# Rattus norvegicus Nln, Neurolysin, mitochondrial

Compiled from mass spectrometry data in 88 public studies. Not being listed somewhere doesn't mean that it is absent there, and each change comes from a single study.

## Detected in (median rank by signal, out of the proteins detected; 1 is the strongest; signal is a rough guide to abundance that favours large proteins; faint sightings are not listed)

* lateral septum — rank 380 of 3800 (1 study)
* INS-1 cells — rank 500 of 5000 (1 study)
* neurointermediate lobe of pituitary — rank 740 of 7400 (2 studies, 600 to 880)
* INS-1 832/13 cells — rank 520 of 3200 (1 study)
* R28 cells — rank 650 of 4200 (1 study)
* cortical neurons — rank 580 of 3300 (2 studies, 550 to 620)
* NR8383 macrophages — rank 410 of 1300 (1 study)
* cultured neuronal cells — rank 940 of 6300 (1 study)
* NR8383 cells — rank 820 of 3700 (2 studies, 490 to 1200)
* medial prefrontal cortex — rank 960 of 4500 (1 study)
* liver — rank 800 of 3000 (14 studies, middle half 630 to 930)
* frontal cortex — rank 1100 of 5800 (2 studies, 940 to 1300)
* heart primordium — rank 1300 of 7200 (1 study)
* Sertoli cells — rank 1100 of 4400 (1 study)
* right atrium — rank 1300 of 5700 (1 study)
* submandibular gland — rank 1200 of 4700 (1 study)
* kidney tubules — rank 1400 of 5900 (1 study)
* right ventricle — rank 1300 of 5300 (1 study)
* oligodendrocyte precursor cells — rank 1100 of 3400 (1 study)
* left ventricle — rank 1400 of 5400 (1 study)
* left atrium — rank 1400 of 5600 (1 study)
* heart — rank 1300 of 4200 (9 studies, middle half 1000 to 1800)
* bone marrow mesenchymal stromal cells — rank 1700 of 7300 (1 study)
* visual cortex — rank 890 of 1900 (1 study)
* cardiomyocytes — rank 1300 of 4200 (2 studies, 1100 to 1600)
* glomerulus — rank 1600 of 6200 (1 study)
* primitive heart tube — rank 1800 of 7100 (1 study)
* spermatocytes — rank 1400 of 4300 (1 study)
* primary hepatocytes — rank 1000 of 2200 (1 study)
* astrocytes — rank 1400 of 3700 (1 study)
* PC12 cells — rank 1400 of 3600 (3 studies, 1000 to 2100)
* atrial cardiomyocytes — rank 1500 of 4400 (1 study)
* cerebellar white matter — rank 1700 of 4900 (1 study)
* cerebral cortex — rank 1500 of 3900 (1 study)
* spermatids — rank 1600 of 4200 (1 study)
* kidney — rank 1600 of 4000 (6 studies, 1200 to 2700)
* spleen — rank 1300 of 2600 (1 study)
* nucleus accumbens — rank 1900 of 5900 (2 studies, 1200 to 2600)
* medial amygdala — rank 1700 of 4500 (1 study)
* heart left ventricle — rank 1400 of 3400 (3 studies, 1100 to 2200)
* lung — rank 1800 of 5100 (3 studies, 1600 to 1900)
* hippocampus — rank 1700 of 4400 (9 studies, middle half 1300 to 1800)
* INS-1E cells — rank 2000 of 6300 (2 studies, 1200 to 2800)
* skeletal muscle — rank 1500 of 3400 (1 study)
* trigeminal ganglion — rank 1800 of 4800 (1 study)
* prostate — rank 1600 of 3900 (1 study)
* brain — rank 1500 of 3300 (6 studies, 650 to 2200)
* cardiomyocyte-neuron co-culture — rank 1400 of 2500 (1 study)
* neocortex — rank 1700 of 3300 (1 study)
* heart ventricle — rank 1400 of 2100 (1 study)
* cardiac fibroblasts — rank 1700 of 2800 (1 study)
* cerebellum molecular layer — rank 2400 of 5100 (1 study)
* thymus — rank 2100 of 3800 (1 study)
* spinal cord — rank 2500 of 5500 (4 studies, 1800 to 3400)
* testis — rank 2000 of 2900 (3 studies, 1500 to 2800)

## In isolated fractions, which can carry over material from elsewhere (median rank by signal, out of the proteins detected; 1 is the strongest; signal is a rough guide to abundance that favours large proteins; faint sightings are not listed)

* cultured neurons, membranes — rank 340 of 2300 (1 study)
* prefrontal cortex, cytosol — rank 300 of 1200 (2 studies, 300 to 310)
* frontal cortex, synaptosomes — rank 730 of 6700 (1 study)
* hippocampus, synaptoneurosomes — rank 1000 of 3800 (1 study)
* INS-1E cells, membranes — rank 1700 of 9300 (1 study)

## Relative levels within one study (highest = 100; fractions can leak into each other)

* skeletal muscle 100, kidney 97, lung 79, testis 43
* fractions of INS-1E cells: membranes 100, whole 54, cytoplasm 53, nucleus 17

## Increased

* 7-day myotubes vs undifferentiated myoblasts — membrane-enriched fraction of rat L6 myoblast cell line differentiated into myotubes — 1.7-fold (n=3)

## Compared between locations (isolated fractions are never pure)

* brain vs liver — Rattus norvegicus — 1.9-fold lower (n=3)
* nucleus vs total lysate — Rattus norvegicus INS-1E cells — 3.4-fold lower (n=3)
* skeletal muscle vs liver, both fresh frozen — Rattus norvegicus — 2.3-fold lower (n=4)
* testis vs liver, both fresh frozen — Rattus norvegicus — 3.1-fold lower (n=4)
* testis vs kidney — Rattus norvegicus — 2.2-fold lower (n=4)
* testis vs liver — Rattus norvegicus — 2.1-fold lower (n=3)